At2g30320, Putative tRNA pseudouridine synthase in Arabidopsis thaliana [O22928]

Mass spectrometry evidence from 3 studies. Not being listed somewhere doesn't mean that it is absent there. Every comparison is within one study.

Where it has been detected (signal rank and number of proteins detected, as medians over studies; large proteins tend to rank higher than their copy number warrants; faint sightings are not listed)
seedling — #4100 of 6100 (1 study)
whole plant — #6500 of 10000 (1 study)

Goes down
nitrogen starvation vs control with nitrogen, in atg5 knockout [Arabidopsis thaliana plants]: quantified only in atg5 control (n=4)